## Homo sapiens EEF1A2, Elongation factor 1-alpha 2 [Q05639] (entries 1 to 279 of 838)

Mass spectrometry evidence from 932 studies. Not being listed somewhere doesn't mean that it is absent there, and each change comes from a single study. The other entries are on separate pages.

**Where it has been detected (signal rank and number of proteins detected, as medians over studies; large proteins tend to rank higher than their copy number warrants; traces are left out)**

* CaOV3 cells — #2 of 5000 (1 study)
* OVSAHO cells — #2 of 5000 (1 study)
* ES-2 cells — #2 of 4800 (1 study)
* EGI-1 cells — #3 of 5800 (1 study)
* NIH:OVCAR-3 cells — #3 of 4900 (1 study)
* CHP-212 cells — #2 of 1900 (1 study)
* JHOC-5 cells — #4 of 5100 (1 study)
* KURAMOCHI cells — #4 of 5100 (1 study)
* IGROV1 cells — #5 of 5200 (1 study)
* Merkel cell carcinoma xenograft tumor (Homo sapiens with Mus musculus) — #11 of 11000 (1 study)
* cardiac microtissue — #7 of 3300 (1 study)
* iPSC-derived midbrain progenitor cells — #12 of 6700 (1 study)
* medulloblastoma tumor — #15 of 8300 (1 study)
* NCI-H838 cells — #10 of 3100 (1 study)
* brain organoids (Homo sapiens with Oropouche virus) — #13 of 5200 (1 study)
* LGG275 astrocytoma cells — #14 of 5300 (1 study)
* CHLA-266 cells — #11 of 2700 (1 study)
* Purkinje cells — #13 of 3400 (1 study)
* dentate gyrus — #16 of 4900 (1 study)
* NCI-H1975 cells — #13 of 3000 (1 study)
* olfactory mucosa — #14 of 3300 (1 study)
* pancreatic cancer cell lines — #16 of 3500 (1 study)
* head and neck squamous cell carcinoma tumor — #30 of 9200 (1 study)
* Mast97 cells — #30 of 8700 (1 study)
* NCI-H2030 cells — #23 of 5000 (1 study)
* skeletal muscle organoids — #12 of 920 (1 study)
* MAST109 cells — #38 of 8700 (1 study)
* KCNR cells — #38 of 8700 (1 study)
* AGS cells — #33 of 5300 (3 studies, 31 to 300)
* QBI-293 cells — #38 of 7000 (1 study)
* brainstem — #34 of 4000 (1 study)
* SEM cells — #53 of 8100 (1 study)
* anterior lens capsule — #44 of 5500 (1 study)
* C-33 A cells — #23 of 1400 (1 study)
* endometrium — #40 of 4000 (1 study)
* paraganglioma — #39 of 3500 (1 study)
* fibroblasts (Homo sapiens with Murine respirovirus) — #58 of 7300 (1 study)
* urothelial cells (Homo sapiens with BK polyomavirus) — #61 of 7500 (1 study)
* HFFF-TERT fibroblasts (Homo sapiens with human cytomegalovirus) — #55 of 5800 (1 study)
* stratum corneum — #43 of 3500 (1 study)
* urothelial cells — #64 of 7500 (1 study)
* choroid plexus organoids — #59 of 6300 (1 study)
* sensorimotor cortex — #43 of 3200 (1 study)
* middle temporal gyrus — #44 of 3200 (1 study)
* fibroblasts (Homo sapiens with human cytomegalovirus) — #67 of 6600 (1 study)
* HFFF-TERT fibroblasts (Homo sapiens with Vaccinia virus) — #70 of 6500 (2 studies, 54 to 86)
* interventricular septum — #65 of 5400 (1 study)
* HFFF-TERT fibroblasts — #72 of 6400 (2 studies, 64 to 79)
* soleus muscle — #64 of 4700 (2 studies, 56 to 71)
* adrenal gland — #76 of 6300 (3 studies, 65 to 310)
* vertebra — #75 of 5700 (1 study)
* BT-474 cells — #81 of 5800 (4 studies, 67 to 320)
* type 1 skeletal muscle fibers — #47 of 1900 (1 study)
* left ventricle — #78 of 5000 (5 studies, 26 to 250)
* fibroblasts (Homo sapiens with Human betaherpesvirus 5) — #93 of 6900 (1 study)
* type 2 skeletal muscle fibers — #49 of 1900 (1 study)
* low-grade serous ovarian cancer cells — #66 of 3400 (1 study)
* cardiac organoids — #84 of 5200 (2 studies, 33 to 140)
* renal proximal tubular epithelial cells (Homo sapiens with BK polyomavirus) — #100 of 7500 (1 study)
* LM3 cells — #88 of 5300 (1 study)
* K029A cells — #99 of 6600 (1 study)
* pancreatic islets — #90 of 5200 (2 studies, 7 to 170)
* spleen — #72 of 3200 (1 study)
* right ventricle myocardium — #66 of 2600 (1 study)
* placenta — #66 of 2500 (1 study)
* BT-549 cells — #100 of 6100 (2 studies, 100 to 110)
* renal proximal tubular epithelial cells — #120 of 7500 (1 study)
* THP-1 macrophages (Homo sapiens with Vaccinia virus) — #120 of 7200 (1 study)
* thyroid — #67 of 2200 (1 study)
* SiHa cells — #55 of 1400 (1 study)
* Hs 578T cells — #110 of 5500 (1 study)
* OCI-AML2 cells — #77 of 2700 (1 study)
* MCF7 cells — #93 of 4000 (31 studies, middle half 52 to 200)
* skeletal muscle fibers — #71 of 2200 (7 studies, 42 to 270)
* left atrium — #110 of 5300 (1 study)
* cerebral cortex — #120 of 5500 (5 studies, 110 to 570)
* trigeminal ganglion — #80 of 2300 (1 study)
* VCaP cells — #140 of 7100 (1 study)
* cerebral arteries — #36 of 430 (1 study)
* H4 cells — #130 of 5100 (1 study)
* PeTa cells — #110 of 3700 (1 study)
* MCF7-TR cells — #64 of 1300 (1 study)
* heart left ventricle — #100 of 3100 (5 studies, 59 to 190)
* HMC3 cells — #170 of 8100 (2 studies, 110 to 230)
* right atrium — #140 of 5200 (2 studies, 120 to 160)
* SK-N-BE(2)-C cells — #130 of 4700 (1 study)
* pancreatic cancer cells — #150 of 6300 (3 studies, 23 to 1400)
* muscle-tendon tissue — #110 of 3000 (1 study)
* brain capillary — #39 of 390 (1 study)
* parietal cortex — #120 of 3700 (1 study)
* right atrial appendage — #130 of 3900 (1 study)
* bile duct — #150 of 4600 (1 study)
* skull — #140 of 4200 (2 studies, 77 to 200)
* H1299 cells — #160 of 5700 (2 studies, 7 to 320)
* temporal lobe — #140 of 3800 (1 study)
* temporal cortex — #150 of 4800 (2 studies, 35 to 270)
* H1975 cells — #120 of 3000 (1 study)
* BT-20 cells — #180 of 6000 (2 studies, 67 to 300)
* T47D cells — #140 of 3700 (6 studies, 87 to 290)
* brain parenchyma — #57 of 570 (1 study)
* occipital cortex — #150 of 3800 (1 study)
* anus — #120 of 2600 (1 study)
* appendix — #110 of 2000 (1 study)
* WaGa cells (Homo sapiens with Merkel cell polyomavirus) — #160 of 4200 (1 study)
* cerebellar cortex — #97 of 1500 (1 study)
* amygdala — #100 of 1700 (1 study)
* skeletal muscle — #120 of 2100 (17 studies, middle half 73 to 140)
* OE19 cells — #150 of 3200 (1 study)
* premotor cortex — #170 of 3700 (1 study)
* ovary — #170 of 3600 (2 studies, 81 to 260)
* medulla oblongata — #160 of 2900 (1 study)
* left ventricle myocardium — #150 of 2700 (3 studies, 40 to 350)
* MDA-MB-415 cells — #180 of 4000 (1 study)
* LNCaP cells — #170 of 3100 (4 studies, 4 to 800)
* patient-derived glioblastoma cells — #190 of 4100 (1 study)
* neural stem cells — #280 of 8400 (2 studies, 9 to 540)
* prefrontal cortex — #120 of 1600 (3 studies, 110 to 200)
* pheochromocytoma cells — #180 of 3600 (1 study)
* Huh1 cells — #240 of 5900 (2 studies, 16 to 460)
* dorsolateral prefrontal cortex — #160 of 2800 (1 study)
* A2780 cells — #270 of 7300 (3 studies, 4 to 1000)
* iPSC-derived neurons — #270 of 6900 (5 studies, 17 to 2600)
* colon cancer cells — #250 of 6100 (1 study)
* OVCAR-8 cells — #260 of 6000 (3 studies, 200 to 410)
* COR-L24 cells — #300 of 8500 (1 study)
* substantia nigra — #190 of 3200 (4 studies, 55 to 1200)
* myocardium — #180 of 2800 (1 study)
* heart — #160 of 2400 (6 studies, 81 to 230)
* cerebellum — #210 of 3700 (5 studies, 64 to 690)
* naive pluripotent stem cells — #230 of 4300 (1 study)
* BE(2)-C cells — #210 of 3500 (1 study)
* U-937 cells — #210 of 3400 (2 studies, 72 to 340)
* stem cell-derived cardiomyocyte aggregates — #220 of 4000 (1 study)
* C-28/I2 cells — #220 of 3800 (1 study)
* A549 cells (Homo sapiens with Severe acute respiratory syndrome coronavirus 2) — #230 of 4100 (4 studies, 130 to 990)
* Kasumi-1 cells — #200 of 3000 (1 study)
* seminal vesicle — #160 of 1800 (1 study)
* OV81.2 cells — #340 of 7200 (1 study)
* brain — #260 of 4300 (6 studies, 56 to 1300)
* prostate tumor xenograft — #160 of 1500 (1 study)
* Calu-3 cells (Homo sapiens with Severe acute respiratory syndrome coronavirus 2) — #340 of 7400 (4 studies, 64 to 1000)
* iPSC-derived cardiomyocytes — #270 of 4600 (8 studies, middle half 230 to 480)
* A549-ACE2 cells (Homo sapiens with Severe acute respiratory syndrome-related coronavirus) — #300 of 5700 (1 study)
* HAP1 cells — #330 of 6700 (8 studies, middle half 130 to 450)
* SK-N-BE(2) cells (Homo sapiens with Human alphaherpesvirus 3) — #310 of 5600 (1 study)
* urothelial tumoroids — #260 of 3800 (1 study)
* induced neurons — #320 of 5900 (5 studies, 35 to 1300)
* retina — #270 of 4100 (2 studies, 95 to 440)
* olfactory bulb — #230 of 3000 (2 studies, 21 to 450)
* HCC1937 cells — #270 of 4100 (1 study)
* iPSC-derived astrocytes (Homo sapiens with JC polyomavirus) — #380 of 7600 (1 study)
* neurons — #330 of 5800 (1 study)
* frontal cortex — #260 of 3500 (6 studies, 88 to 400)
* IMR-32 cells — #250 of 3200 (1 study)
* urothelial tumor cells — #280 of 3700 (1 study)
* SH-SY5Y cells — #390 of 7100 (16 studies, middle half 150 to 820)
* U2OS cells — #320 of 4700 (19 studies, middle half 240 to 710)
* hippocampal graft (Homo sapiens with Mus musculus) — #420 of 7600 (1 study)
* HCT116 cells — #330 of 4700 (32 studies, middle half 190 to 460)
* PC-3 cells — #350 of 5200 (7 studies, 13 to 670)
* JSQ-3 cells — #280 of 3300 (1 study)
* A1847 cells — #330 of 4400 (1 study)
* meninges — #270 of 2800 (2 studies, 110 to 430)
* iPSC-derived astrocytes — #420 of 6900 (3 studies, 7 to 3200)
* MIA PaCa-2 cells — #360 of 5100 (11 studies, middle half 210 to 620)
* liver spheroids — #400 of 5900 (1 study)
* RC-K8 cells — #450 of 7800 (1 study)
* semen — #220 of 1800 (1 study)
* HUVEC-CS cells — #400 of 5900 (1 study)
* white matter — #230 of 2000 (6 studies, 67 to 580)
* carotid artery — #240 of 2200 (1 study)
* PANC-1 cells — #390 of 5300 (9 studies, middle half 310 to 660)
* adrenal medulla — #260 of 2400 (1 study)
* A549 cells (Homo sapiens with Influenza B virus) — #400 of 5300 (1 study)
* midbrain organoids — #360 of 4400 (2 studies, 180 to 540)
* 22Rv1 cells — #390 of 5000 (8 studies, middle half 270 to 690)
* HK-2 cells (Homo sapiens with Severe acute respiratory syndrome coronavirus 2) — #370 of 4300 (1 study)
* hippocampus — #360 of 4100 (4 studies, 280 to 550)
* NCI-H1568 cells — #480 of 7200 (1 study)
* iPSC-derived midbrain dopaminergic neurons — #470 of 6800 (2 studies, 280 to 650)
* MCF7 and T47D cells — #490 of 7400 (1 study)
* SCC13 cells — #390 of 4400 (1 study)
* SW1990 cells — #500 of 7000 (1 study)
* A549 cells — #470 of 6200 (23 studies, middle half 260 to 1000)
* SNU-387 cells — #480 of 6300 (2 studies, 16 to 940)
* ACHN cells — #360 of 3400 (1 study)
* NCI-H1650 cells — #350 of 3300 (1 study)
* B cells — #430 of 4900 (2 studies, 140 to 720)
* Huh7 xenograft tumor (Homo sapiens with Mus musculus) — #410 of 4400 (1 study)
* tonsil — #370 of 3600 (2 studies, 96 to 640)
* MKL-1 cells (Homo sapiens with Merkel cell polyomavirus) — #390 of 3900 (1 study)
* skeletal muscle interstitial fluid — #120 of 380 (1 study)
* entorhinal cortex — #440 of 4800 (1 study)
* LNCaP AI cells — #540 of 6700 (1 study)
* PANC-1 and stellate cell co-culture — #310 of 2200 (1 study)
* RMG-1 cells — #340 of 2500 (1 study)
* MO3.13 cells — #310 of 1800 (4 studies, 110 to 1200)
* glioma stem cells — #620 of 7000 (3 studies, 13 to 1100)
* left atrial appendage — #340 of 2200 (1 study)
* Calu-3 cells — #640 of 7400 (2 studies, 220 to 1100)
* NUGC cells — #360 of 2200 (1 study)
* pluripotent stem cell-derived neurons — #480 of 4100 (1 study)
* mammary epithelial and breast cancer cell lines — #500 of 4300 (1 study)
* UPMM2 cells — #420 of 3000 (1 study)
* high-grade glioma — #460 of 3500 (2 studies, 410 to 500)
* CA1 region of hippocampus — #580 of 5300 (1 study)
* 786-O cells — #360 of 1900 (2 studies, 330 to 380)
* iPSC-derived neural cells — #750 of 8300 (1 study)
* iPSC-derived cortical neurons — #610 of 5500 (2 studies, 480 to 750)
* A-498 cells — #610 of 5300 (2 studies, 260 to 960)
* double-positive cells — #630 of 5800 (1 study)
* SaOS-2 cells — #720 of 7000 (1 study)
* low-grade serous ovarian carcinoma cell lines — #640 of 5500 (1 study)
* SK-BR-3 cells — #650 of 5700 (2 studies, 86 to 1200)
* SiHa cells (Homo sapiens with Human papillomavirus type 16) — #550 of 3900 (1 study)
* pancreatic neuroendocrine neoplasm — #730 of 7000 (1 study)
* neuroblastoma cells — #540 of 3800 (1 study)
* NCI-H929 cells — #850 of 8500 (1 study)
* A549 cells (Homo sapiens with Influenza A virus) — #690 of 5600 (3 studies, 560 to 1700)
* Caki-2 cells — #430 of 2100 (2 studies, 360 to 490)
* cortical neurons — #430 of 2200 (1 study)
* SCC61 cells — #550 of 3300 (1 study)
* T-REx-293 cells — #800 of 7100 (2 studies, 6 to 1600)
* PSN1 cells — #910 of 8900 (1 study)
* SKOV3-IP1 cells — #770 of 6300 (1 study)
* hESC-derived organoids — #830 of 7200 (1 study)
* colon organoids — #460 of 2200 (1 study)
* SU.86.86 cells — #880 of 7900 (1 study)
* H1792 cells — #540 of 2900 (1 study)
* differentiated SH-SY5Y cells — #370 of 1300 (1 study)
* intracellular in epithelial cells (Pseudomonas aeruginosa with Homo sapiens) — #660 of 4200 (1 study)
* metastatic pancreatic ductal adenocarcinoma tumor — #850 of 7000 (1 study)
* Caki-1 cells — #480 of 2200 (3 studies, 240 to 740)
* diffuse intrinsic pontine glioma cells — #520 of 2600 (1 study)
* SW480 cells — #830 of 6500 (9 studies, middle half 620 to 1300)
* 451Lu cells — #650 of 4000 (1 study)
* OCI-AML3 cells — #560 of 2900 (1 study)
* perirhinal cortex — #730 of 4900 (1 study)
* CFPAC-1 cells — #490 of 2200 (2 studies, 420 to 560)
* H4 neuroglioma cells — #620 of 3500 (1 study)
* PNT1A cells — #770 of 5300 (1 study)
* SW620 cells — #760 of 5000 (6 studies, 13 to 1700)
* prostate cancer cells — #730 of 4500 (4 studies, 11 to 1600)
* breast tumor — #710 of 4400 (4 studies, 8 to 3100)
* OPM-2 cells — #980 of 8100 (1 study)
* HEK293T cells — #800 of 5400 (38 studies, middle half 500 to 1400)
* iPSC-derived cardioids — #750 of 4600 (1 study)
* OV231 cells — #960 of 7200 (1 study)
* ovarian carcinoma — #760 of 4400 (1 study)
* telencephalic organoids — #880 of 5900 (1 study)
* glioblastoma tumor — #650 of 3100 (1 study)
* cortical organoids — #810 of 4900 (4 studies, 340 to 1400)
* NB1 cells — #1100 of 8300 (2 studies, 710 to 1500)
* SeAx cells — #700 of 3500 (1 study)
* HaCaT cells — #580 of 2300 (8 studies, middle half 470 to 1000)
* LN-18 cells — #580 of 2300 (1 study)
* UMRC-2 cells — #600 of 2400 (1 study)
* GSC456 glioblastoma stem cells — #1000 of 7000 (1 study)
* NUGC-4 cells — #590 of 2300 (1 study)
* MFM223 and MDA-MB-231 cells — #1000 of 6900 (1 study)
* NT2 cells — #960 of 6100 (2 studies, 860 to 1100)
* aortic smooth muscle cells — #910 of 5300 (1 study)
* JeKo-1 cells — #940 of 5500 (1 study)
* dental pulp stem cells — #840 of 4400 (1 study)
* MV4-11 cells — #920 of 5200 (4 studies, 560 to 1800)
* SUM159PT cells — #950 of 5600 (4 studies, 420 to 2400)
* red blood cells — #280 of 460 (1 study)
* breast — #1000 of 6600 (2 studies, 560 to 1500)
* SU-DIPGXIII cells — #660 of 2600 (1 study)
* giant cell tumor of bone cells — #1100 of 7000 (1 study)
* liver — #900 of 4600 (11 studies, middle half 240 to 1600)
* cerebral organoids — #1000 of 5700 (8 studies, middle half 480 to 1300)
* HFFF2 cells (Homo sapiens with Human betaherpesvirus 5) — #1100 of 6800 (1 study)
* KYSE-270 cells — #1200 of 8300 (1 study)
* NCI-H23 cells — #990 of 5400 (2 studies, 3 to 2000)
* TT cells — #1200 of 8100 (1 study)
* SK-OV-3 cells — #950 of 4800 (3 studies, 4 to 1500)
* SQ20B cells — #780 of 3200 (1 study)
* germinal vesicle oocytes — #1100 of 6000 (1 study)